Title: Os04g0525600 ATP-dependent Clp protease proteolytic subunit, Oryza sativa

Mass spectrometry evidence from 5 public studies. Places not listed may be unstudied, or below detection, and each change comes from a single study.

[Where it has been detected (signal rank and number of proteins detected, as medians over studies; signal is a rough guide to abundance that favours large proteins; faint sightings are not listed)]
shoot (Oryza sativa with Rhizoctonia solani); #2000 of 4300 (1 study)
shoot; #2100 of 4300 (1 study)
seed; #2600 of 6000 (1 study)
leaf; #4800 of 7700 (4 studies, 3700 to 5900)

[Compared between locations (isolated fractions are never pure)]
Oryza sativa; seed vs leaf: 2.4x higher (n=3)